**Tbcel (Tubulin-specific chaperone cofactor E-like protein), Mus musculus**

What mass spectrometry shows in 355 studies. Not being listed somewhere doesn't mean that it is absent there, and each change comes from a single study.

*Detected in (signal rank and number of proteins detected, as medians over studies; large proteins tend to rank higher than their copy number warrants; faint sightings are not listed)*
- reticulocytes  rank 530 of 2000 (1 study)
- round spermatids  rank 1000 of 6100 (2 studies, 740 to 1300)
- primary hepatocytes  rank 1000 of 4900 (2 studies, 710 to 1400)
- cortical astrocytes  rank 1500 of 6500 (1 study)
- podocytes  rank 1600 of 7400 (1 study)
- testis  rank 1400 of 5200 (9 studies, middle half 1300 to 1900)
- liver  rank 1600 of 5100 (75 studies, middle half 1400 to 1900)
- nucleus accumbens  rank 1700 of 5400 (1 study)
- alveolar type 2 cells  rank 1500 of 3700 (1 study)
- nucleus pulposus  rank 1600 of 4300 (1 study)
- granulosa cells  rank 1400 of 3200 (1 study)
- intestine  rank 2200 of 7600 (3 studies, 1500 to 4200)
- MH22a cells  rank 2000 of 6300 (1 study)
- γδT17 cells  rank 2000 of 6100 (1 study)
- liver sinusoidal endothelial cells  rank 2100 of 6500 (1 study)
- lung neutrophils  rank 1700 of 4200 (1 study)
- hepatoma cells  rank 2500 of 8600 (1 study)
- lens fiber cells  rank 1300 of 2300 (1 study)
- marginal zone B cells  rank 1900 of 4900 (1 study)
- splenic marginal zone B cells  rank 1900 of 4900 (1 study)
- NSC-34 cells  rank 2100 of 6300 (1 study)
- forebrain  rank 2400 of 7600 (1 study)
- spleen  rank 2400 of 7500 (9 studies, middle half 2200 to 3000)
- bone marrow  rank 2200 of 6200 (3 studies, 1800 to 2900)
- naive CD4+ T cells  rank 1800 of 4200 (2 studies, 1100 to 2600)
- quadriceps muscle  rank 1800 of 4200 (2 studies, 1400 to 2300)
- glomeruli  rank 2800 of 9700 (1 study)
- astrocytes  rank 2400 of 6800 (2 studies)
- thymus  rank 2600 of 7800 (3 studies, 1800 to 3500)
- lung fibroblasts  rank 2500 of 7100 (1 study)
- epididymal white adipose tissue  rank 2500 of 6700 (2 studies, 1400 to 3600)
- hippocampus  rank 2400 of 6000 (15 studies, middle half 2300 to 2800)
- hepatocytes  rank 2000 of 3900 (5 studies, 980 to 3300)
- bone marrow neutrophils  rank 2100 of 4200 (1 study)
- spermatocytes  rank 2700 of 7000 (1 study)
- kidney tubules  rank 2500 of 6100 (2 studies, 2300 to 2600)
- femur  rank 2600 of 6200 (1 study)
- dentate gyrus  rank 2200 of 4700 (1 study)
- fetal liver HSPCs  rank 2000 of 3800 (1 study)
- lung  rank 2600 of 6300 (14 studies, middle half 1900 to 3000)
- forearm bone  rank 2600 of 6400 (1 study)
- spleen T cells  rank 1900 of 3300 (1 study)
- peritoneal macrophages  rank 2800 of 6800 (1 study)
- cerebellum  rank 2700 of 6600 (5 studies, 2600 to 4600)
- diaphragm  rank 2600 of 6100 (1 study)
- brain endothelial cells  rank 2400 of 4900 (4 studies, 2000 to 2600)
- E0771 cells  rank 2600 of 6000 (1 study)
- cortex  rank 2800 of 6700 (1 study)
- Th2 cells  rank 2900 of 7200 (2 studies, 2500 to 3300)
- N9 microglia  rank 2700 of 6300 (1 study)
- retina  rank 2600 of 5400 (6 studies, 2200 to 4700)
- thalamus  rank 3300 of 8800 (1 study)
- skeletal muscle  rank 2600 of 5600 (4 studies, 2000 to 3200)
- neural retina  rank 2800 of 6200 (2 studies, 2700 to 2900)
- cultured microglia  rank 3000 of 7000 (1 study)
- spinal cord  rank 2100 of 3500 (3 studies, 1900 to 3400)
- pelvis  rank 2800 of 6100 (1 study)
- Hepa 1-6 cells  rank 3100 of 7800 (1 study)
- Ba/F3 cells  rank 2600 of 5300 (2 studies)
- naive CD8+ T cells  rank 2400 of 4700 (2 studies, 2000 to 2900)
- muscle-tendon junction  rank 2100 of 3400 (1 study)
- kidney  rank 2700 of 5900 (17 studies, middle half 2600 to 3100)
- gastrocnemius muscle  rank 2400 of 4700 (2 studies, 2300 to 2600)
- hypothalamus  rank 2900 of 6600 (4 studies, 1100 to 4200)
- soleus muscle  rank 2500 of 4900 (4 studies, 2000 to 3000)
- spermatogonia  rank 3100 of 7300 (1 study)
- cerebral cortex  rank 3000 of 6800 (7 studies, 1600 to 3800)
- CD4+ T cells  rank 3100 of 7100 (6 studies, 2300 to 4500)
- sciatic nerve  rank 3000 of 6700 (4 studies, 2100 to 4300)
- lens  rank 2100 of 3000 (2 studies, 2000 to 2100)
- pericytes  rank 2700 of 5000 (1 study)
- sperm  rank 2500 of 4200 (1 study)
- cortical cultures  rank 2500 of 4200 (1 study)
- B16 cells  rank 2900 of 5600 (1 study)
- T cells  rank 3000 of 6100 (3 studies, 2300 to 3500)
- kidney glomerulus  rank 3600 of 8800 (1 study)
- CD8+ T cells  rank 3200 of 6800 (9 studies, middle half 2600 to 3500)
- thoracic aorta  rank 3500 of 7900 (1 study)
- pancreatic islets  rank 3600 of 8400 (3 studies, 3300 to 4200)
- ovary  rank 3300 of 6900 (2 studies, 2900 to 3600)
- reprogrammed hepatocytes  rank 2500 of 3800 (1 study)
- LLC cells  rank 3000 of 5500 (1 study)
- brain  rank 3100 of 6000 (26 studies, middle half 2500 to 3800)
- calvarial osteoblasts  rank 2800 of 4800 (1 study)
- activated B cells  rank 3700 of 7800 (2 studies, 3600 to 3700)
- dorsal root ganglion  rank 3900 of 8800 (2 studies, 3700 to 4100)
- heart  rank 3200 of 6000 (3 studies, 3000 to 3200)
- BV-2 cells  rank 3500 of 7100 (2 studies, 3500 to 3600)
- bEnd.3 cells  rank 3100 of 5600 (1 study)
- B16-F10 cells  rank 3600 of 7400 (1 study)
- cortico-hippocampal neurons  rank 2600 of 3800 (1 study)
- B cells  rank 3500 of 6800 (2 studies, 3300 to 3600)
- Hoxb8-derived neutrophils  rank 2600 of 3900 (1 study)
- brown adipose tissue  rank 3300 of 6000 (4 studies, 2800 to 5200)
- cortical neurons  rank 3500 of 6700 (2 studies, 3300 to 3700)
- midbrain  rank 3100 of 5100 (1 study)
- bone marrow-derived macrophages  rank 3400 of 6400 (4 studies, 2900 to 4600)
- colon epithelial cells  rank 3700 of 7300 (2 studies, 3100 to 4200)
- prefrontal cortex  rank 3400 of 6300 (2 studies, 3300 to 3600)
- calvaria  rank 2900 of 4600 (1 study)
- muscle stem cells  rank 3400 of 5900 (2 studies, 2700 to 4000)
- spleen B cells  rank 3400 of 5900 (2 studies, 3100 to 3700)
- right atrium  rank 3300 of 5500 (1 study)
- immortalized bone marrow-derived macrophages  rank 3200 of 5400 (2 studies, 2400 to 4000)
- cancer-associated fibroblasts  rank 3300 of 5500 (1 study)
- pancreas  rank 3900 of 7400 (2 studies, 3000 to 4700)
- cytotoxic T cells  rank 3700 of 6700 (4 studies, 3500 to 3800)
- RAW264.7 cells  rank 3200 of 4900 (1 study)
- activated CD4+ T cells  rank 3100 of 4600 (2 studies, 2800 to 3400)
- activated splenocytes  rank 3200 of 5000 (1 study)
- left atrium  rank 3400 of 5500 (1 study)
- cortical neurons (Mus musculus with West Nile virus)  rank 3200 of 4800 (1 study)
- right ventricle  rank 3300 of 5100 (1 study)
- glomerulus  rank 3700 of 6300 (3 studies, 3000 to 5100)
- large intestine  rank 4000 of 7300 (1 study)
- stomach  rank 4100 of 7700 (2 studies, 3800 to 4400)
- visceral adipose tissue  rank 3700 of 6400 (2 studies, 2300 to 5200)
- mast cells  rank 3800 of 6600 (1 study)
- gonadal adipose tissue  rank 3800 of 6400 (1 study)
- olfactory bulb  rank 3300 of 4800 (2 studies, 1800 to 4700)
- neural progenitor cells  rank 3700 of 6300 (1 study)
- subcutaneous adipose tissue  rank 3700 of 6200 (2 studies, 2500 to 5000)
- anterior presomitic mesoderm  rank 4100 of 7500 (1 study)
- embryonic fibroblasts  rank 3900 of 6800 (11 studies, middle half 3100 to 4400)
- microglia  rank 4000 of 7000 (3 studies, 3900 to 4200)
- hippocampal neurons  rank 4100 of 7300 (2 studies, 3600 to 4500)
- embryo head  rank 4100 of 7400 (1 study)
- somites  rank 4100 of 7500 (1 study)
- embryonic stem cells  rank 4100 of 7200 (4 studies, 3100 to 4800)
- adipose tissue  rank 3900 of 6500 (1 study)
- lymph node T cells  rank 4100 of 7000 (1 study)
- fibroblasts  rank 4400 of 7900 (1 study)
- C2C12 cells  rank 4200 of 7200 (1 study)
- striatum  rank 3700 of 5700 (5 studies, 2700 to 4300)
- AML cells  rank 3700 of 5600 (1 study)
- iKras PDAC cells  rank 3500 of 5100 (1 study)
- gonadal white adipocytes  rank 4400 of 7600 (1 study)
- lung adenocarcinoma cells  rank 3700 of 5500 (1 study)
- subcutaneous white adipose tissue  rank 3900 of 6100 (3 studies, 3600 to 4200)
- posterior presomitic mesoderm  rank 4300 of 7400 (1 study)
- IMG microglial cells  rank 4500 of 7700 (2 studies)
- ML-1 cells  rank 4300 of 7000 (1 study)
- Neuro-2a cells  rank 4400 of 7200 (2 studies, 4400 to 4500)
- colon  rank 4900 of 8800 (3 studies, 4700 to 5100)
- primary neurons  rank 5300 of 9200 (1 study)
- NIH-3T3 cells  rank 4600 of 6800 (1 study)
- spinal cord stem cell cultures  rank 5200 of 7700 (1 study)

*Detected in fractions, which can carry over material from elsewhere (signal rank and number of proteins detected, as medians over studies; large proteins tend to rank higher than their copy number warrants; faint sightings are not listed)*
- liver, post-nuclear supernatant  rank 1000 of 3800 (1 study)
- liver, cytoplasm  rank 1500 of 6600 (1 study)
- liver, nuclear extract  rank 1700 of 6500 (1 study)
- kidney, nuclear extract  rank 2100 of 7200 (1 study)
- hippocampus, cytosol  rank 2200 of 7800 (1 study)
- brain microvessels, microvascular fragments  rank 2500 of 9100 (1 study)

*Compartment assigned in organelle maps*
- cytoplasm  liver

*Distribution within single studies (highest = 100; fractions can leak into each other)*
- liver 100, brain 39, kidney 34
- thymus 100, spleen 33
- liver 100, kidney 61, brain 49
- liver 100, spleen 92, bone marrow 92, kidney 76, down to small intestine 38
- sciatic nerve 100, dorsal root ganglion 93, dorsal spinal cord 79, paw skin 40
- fractions of neural stem cells: cytosol 100, whole 61, nucleus 21

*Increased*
- splenic CD23+ B cells from mice, purified and stimulated in vitro; TLR9 ligand added vs none, in wild-type B cells stimulated with anti-IgM and anti-CD40: 1.5× (n=4)
- splenic CD23+ B cells from mice, purified and stimulated in vitro; TLR9 ligand added vs none, in Rock1 knockout B cells stimulated with anti-IgM and anti-CD40: 1.5× (n=4)
- mouse Ba/F3 cells expressing FLT3-ITD with the insertion in the juxtamembrane domain; quizartinib (24 h) vs untreated: 1.5× (n=4)
- brain of C57BL/6J mice; 4 weeks vs 1 week of age: 1.6× (n=9)
- cultured mouse cells with wild-type ZNG1; Beng50 vs untreated, wild-type cells: 1.8× (n=4)
- mouse embryonic stem cell-derived gastruloids; 48 h vs 0 h: 1.8× (n=3)
- heart tissue of mice; heterozygous Chchd10 mutant knock-in vs wild type: 1.3× (n=4)
- neutrophils differentiated from mouse Hoxb8 cells for 4 days vs mouse Hoxb8 cell-derived progenitors, before differentiation; day 4 neutrophils vs day 0 progenitors, control cells: 1.6× (n=3)
- J774.2 mouse macrophage cells; Mycobacterium tuberculosis infection (MOI 5, 24 h) vs uninfected: 1.5× (n=3)
- kidney of C57BL/6J mice; 4 weeks vs 1 week of age: 1.5× (n=10)
- mouse kidney medullary (KM) cells; ethanol vs untreated, in wild-type cells: quantified only in WT EtOH (n=3)
- livers of 5-week-old HyD-LIR flox/flox mice; hepatocyte-specific HyD-LIR-Venus expression (Alb-Cre) vs HyD-LIR flox/flox control without Cre: 3×
- liver of C57BL/6J mice; 4 weeks vs 1 week of age: 1.5× (n=10)
- cytoplasmic fraction of livers from 3-month-old C57BL/6 mice; hepatocyte-specific Atg7 knockout vs control: 3.4×
- cytoplasmic fraction of livers from 3-month-old C57BL/6 mice; hepatocyte Atg7 knockout with p62 S351A vs control: 2.4×
- cytoplasmic fraction of livers from 3-month-old C57BL/6 mice; hepatocyte Atg7 knockout with p62 T352A vs control: 1.9×
- liver of mice; partial hepatectomy vs control: 1.7× (n=7)
- mouse macrophages in culture; Neisseria OMVs (50 µg/mL, 24 h) vs PBS: 1.7× (n=3)
- cultured primary mouse mast cells; IL-4 and IL-33 vs untreated: 1.9× (n=4)
- cultured primary mouse mast cells; IgE, IL-4 and IL-33 vs untreated: 1.7× (n=4)
- mouse MH22a hepatoma cells; tirapazamine-resistant subline (kept in 5 µM tirapazamine) vs parental line: 1.5× (n=3)
- sorted male germ cells from mouse testis; early pachytene vs zygotene spermatocytes: 1.8× (n=3)

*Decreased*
- primary B cells from mouse lymph nodes; activated vs naive: 1.5× (n=3)
- B cells purified from lymph nodes of adult C57BL/6 mice; anti-IgM (40 h) vs naive: 1.6× (n=3)
- B cells purified from lymph nodes of adult C57BL/6 mice; anti-IgM + anti-CD40 (40 h) vs naive: 1.6× (n=3)
- CD8+ T cells from wild-type mice; CD3/CD28 stimulation for 48 h vs not stimulated, Foxk1 knockout: 2.8× (n=4)
- cerebellum of adult mice; insulin glargine vs vehicle, in Atm knockout: 1.5× (n=3)
- EpCAM+ colonic epithelial cells sorted from distal colon of C57BL/6 mice; wild-type C. rodentium-attached cells (6 dpi) vs uninfected: 2.2× (n=3)
- EpCAM+ colonic epithelial cells sorted from distal colon of C57BL/6 mice; CRM12 C. rodentium-attached cells (6 dpi) vs uninfected: 2.4× (n=3)
- mouse embryonic fibroblasts and early iPSC colonies during reprogramming with Yamanaka factors; CYLD-deficient vs wild-type, day 3 of reprogramming: 1.7× (n=3)
- mouse embryonic fibroblasts and early iPSC colonies during reprogramming with Yamanaka factors; CYLD-deficient vs wild-type, day 4 of reprogramming: 2.7× (n=3)
- mouse embryonic stem cells (E14TG2a) differentiated towards epiblast-like cells; 72 h of epiblast-like cell induction vs untreated: 1.6× (n=4)
- mouse Hepa1-6 hepatoma cells; 6-AN/Cys@ZIF-8 (24 h) vs untreated: 1.6× (n=4)
- intestinal epithelial cells isolated from the colon of mice; wild-type Citrobacter rodentium infection vs uninfected: 1.7× (n=2)
- Lin-negative leukemia stem cells sorted from spleens of leukemic mice; Slc6a6 (TauT) knockout vs wild type: 1.6× (n=5)
- liver of C57BL/6N-background mice; Apc/Smad4 intestinal cancer cachexia vs wild-type littermates, females: 1.6× (n=2)
- cytoplasmic fraction of livers from 3-month-old C57BL/6 mice; p62 T352A knock-in vs p62 wild type, both with hepatocyte Atg7 knockout: 2×
- liver of adult male CD2F1 mice; C26 tumour-bearing cachexia vs PBS control, both vehicle-treated: 1.9× (n=4)
- allograft tumors of mouse melanoma cells grown in C57BL/6 mice; Ndufs4 knockout vs non-targeting control: 1.3× (n=4)
- oocytes isolated from mouse ovaries; postnatal day 5 vs day 2: quantified only in P2 (n=6)
- sorted blood reticulocytes of mice; Maea conditional knockout vs wild type: 1.5× (n=3)
- sorted blood reticulocytes of mice; Maea conditional knockout (Vav1-Cre) vs wild type: 1.5× (n=2)
- testis of 11-month-old male mice; human aromatase overexpression (AROM+) vs wild type: 1.6× (n=3)

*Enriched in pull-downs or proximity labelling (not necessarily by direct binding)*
- streptavidin pull-downs of biotinylated proteins from cortex of adult mice with astrocyte-specific AAV expression; astrocyte TurboID pull-down vs tdTomato control pull-down, both PBS-injected: 4.9× (n=3)
- streptavidin pull-downs of biotinylated proteins from cortex of adult mice with astrocyte-specific AAV expression; astrocyte TurboID pull-down vs tdTomato control pull-down, both LPS-injected: 5.1× (n=3)

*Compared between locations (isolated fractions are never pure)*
- Mus musculus nuclear extract; kidney vs liver, ZT10: 2.6× lower (n=3)
- heart tissue of mice; left atrium vs left ventricle: 2× higher (n=3)
- Mus musculus; liver vs brain: 2.6× higher (n=2)
- Mus musculus; liver vs brain: 2× higher (n=2)
- Mus musculus nuclear extract; lung vs liver, ZT7: 1.9× lower (n=3)
- Mus musculus nuclear extract; lung vs liver, ZT10: 3.7× lower (n=3)
- mouse neural stem cells; nucleus vs whole cell input: 2.7× lower (n=4)
- mouse neural stem cells; nucleus vs cytosol: 4.4× lower (n=4)
- Mus musculus; thymus vs spleen: 2.6× higher (n=3)

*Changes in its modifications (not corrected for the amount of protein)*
- S18 phosphorylation (Q8C5W3): mouse Ba/F3 pro-B cells expressing JAK2; EPO vs untreated, wild-type JAK2: 1.6× higher (n=4)
- S18 phosphorylation (Q8C5W3): mouse Ba/F3 pro-B cells expressing JAK2; ruxolitinib and EPO vs EPO alone, wild-type JAK2: 1.7× lower (n=4)
- S41 phosphorylation (Q8C5W3): mouse 3T3-L1 adipocytes differentiated in culture; insulin (100 nM, 10 min) vs no insulin, in control cells: 1.7× higher (n=6)
- S41 phosphorylation (Q8C5W3): mouse 3T3-L1 adipocytes differentiated in culture; dexamethasone vs untreated, both insulin-stimulated: 1.5× lower (n=4)